TMEM45B, Transmembrane protein 45B, Homo sapiens [Q96B21]

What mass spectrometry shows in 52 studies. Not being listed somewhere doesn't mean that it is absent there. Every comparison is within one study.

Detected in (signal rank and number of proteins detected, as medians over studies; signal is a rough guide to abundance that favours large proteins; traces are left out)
SW1463 cells — no. 1500 of 8600 (1 study)
patient-derived tumoroids — no. 1700 of 6600 (1 study)
jejunal enteroids — no. 2000 of 6700 (1 study)
KM12 cells — no. 2000 of 5500 (2 studies, 1700 to 2200)
SW480 cells — no. 2400 of 7500 (4 studies, 1200 to 3300)
H441 cells — no. 2500 of 7600 (3 studies, 1400 to 4500)
colon goblet cells — no. 2300 of 6800 (1 study)
intestinal organoid monolayers (Homo sapiens with microbial community) — no. 2600 of 6300 (1 study)
jejunal enterocytes — no. 2600 of 6200 (1 study)
jejunal mucosa — no. 2800 of 6400 (1 study)
stratum corneum — no. 2200 of 3500 (1 study)
T47D cells — no. 2900 of 5900 (1 study)
transplanted colon organoids — no. 3400 of 6700 (1 study)
pancreatic duct-like organoids — no. 2700 of 4200 (1 study)
HepG2 cells — no. 3600 of 7500 (6 studies, 2600 to 5500)
Caco-2 cells — no. 3100 of 5200 (3 studies, 2000 to 4800)
LS174T cells — no. 3400 of 6000 (1 study)
SW620 cells — no. 3700 of 6500 (1 study)
HT-29 cells — no. 4400 of 9400 (2 studies, 3900 to 5000)
liver metastasis — no. 4000 of 7000 (1 study)
LS1034 cells — no. 4500 of 7900 (1 study)
Mast97 cells — no. 4700 of 8700 (1 study)
prostate cancer organoids — no. 4300 of 7100 (1 study)
liver — no. 4000 of 5800 (2 studies, 3900 to 4100)
MCF7 cells — no. 4700 of 7800 (1 study)
Caco-2 cells (Homo sapiens with Severe acute respiratory syndrome coronavirus 2) — no. 4700 of 7400 (1 study)
colon organoids — no. 4800 of 7500 (1 study)
colorectal tumor — no. 5700 of 10000 (1 study)
MAST109 cells — no. 5600 of 8700 (1 study)
TT cells — no. 5400 of 8100 (1 study)
KCNR cells — no. 5700 of 8700 (1 study)
SH-SY5Y cells — no. 5900 of 8700 (1 study)
LS180 cells — no. 6600 of 11000 (1 study)

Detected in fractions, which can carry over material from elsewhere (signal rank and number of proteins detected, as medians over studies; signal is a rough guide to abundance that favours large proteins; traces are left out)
Caco-2 cells, extracellular vesicles — no. 200 of 1700 (1 study)
amniotic fluid, extracellular vesicles — no. 970 of 3400 (1 study)

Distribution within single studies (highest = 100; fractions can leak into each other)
T47D cells 100, HCC1419 cells 63, MDA-MB-157 cells 14, MCF7 cells 14, down to HCC1143 cells 6

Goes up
differentiated epithelial cells of human colon organoids grown in vitro vs stem cells of human colon organoids grown in vitro; differentiated cells vs stem cells: 3.8x (n=3)
goblet cells of human colon organoids grown in vitro vs stem cells of human colon organoids grown in vitro; goblet cells vs stem cells: 2x (n=3)
human HT-29 colorectal adenocarcinoma cells; 50 µM mitragynine (24 h) vs DMSO vehicle: 1.5x (n=5)
human jejunal enteroids derived from adult stem cells; basal-out suspension culture vs Matrigel culture, both in differentiation medium for 6 days: 1.8x (n=4)
human jejunal enteroids derived from adult stem cells; apical-out suspension culture vs Matrigel culture, both in differentiation medium for 6 days: 1.8x (n=4)
human MCF7 breast cancer cells; co-culture with MDA-MB-231 cells (24 h, Transwell) vs culture alone: 1.6x (n=3)
human SW1222 colorectal cancer cells; hypoxia vs normoxia, both at pH 7.4: 3x (n=3)
human SW1222 colorectal cancer cells; hypoxia vs normoxia, both at pH 6.4: 3.4x (n=3)
human SW1222 colorectal cancer cells; acidic pH 6.4 vs pH 7.4, both in hypoxia: 2.1x (n=3)

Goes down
human Caco-2 cells; TNFa-mix vs untreated: 3.5x (n=6)
human HCC827 lung adenocarcinoma cells; gefitinib-resistant HCC827/GR vs parental HCC827: 3.8x (n=3)
human Huh7 hepatoma cells; MERS-CoV infection (24 h) vs mock: 1.5x (n=3)
early-stage non-small cell lung cancer tumours; squamous cell carcinoma vs adenocarcinoma: 2.5x (n=32)
human SW620 colorectal adenocarcinoma cells vs human SW480 colorectal adenocarcinoma cells; SW620 vs SW480 cells: 1.6x (n=3)
human VCaP prostate cancer cells after 2 days in hormone-deprived medium; 1 nM R1881 for 14 h vs DMSO: 1.6x (n=3)
human VCaP prostate cancer cells after 2 days in hormone-deprived medium; 1 nM R1881 for 28 h vs DMSO: 1.9x (n=3)

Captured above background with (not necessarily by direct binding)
anti-FLAG pull-downs from human HaCaT keratinocytes expressing FLAG-tagged dengue virus envelope protein; wild-type envelope pull-down vs control pull-down: quantified only in HaCaT WT E (n=3)
anti-FLAG pull-downs from human HaCaT keratinocytes expressing FLAG-tagged dengue virus envelope protein; E273T envelope pull-down vs control pull-down: quantified only in HaCaT E273T (n=3)

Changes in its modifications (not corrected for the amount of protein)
S270 phosphorylation (Q96B21): human OVCAR5 ovarian cancer cells; cisplatin for 24 h vs untreated, V5-CT45 cells: 2.1x higher (n=4)
S270 phosphorylation (Q96B21): orthotopic xenograft tumours of human HPAF-II pancreatic cancer cells in NSG mice; ETC-159 (56 h) vs vehicle: 2.7x higher (n=5)
S272 phosphorylation (Q96B21): human SW-480 colorectal adenocarcinoma cells; LB-100 (4 µM, 12 h) vs untreated: 2.1x lower (n=4)
S272 phosphorylation (Q96B21): human SW837 colorectal cancer cells; MRTX1257 (24 h) vs DMSO: 1.3x higher (n=4)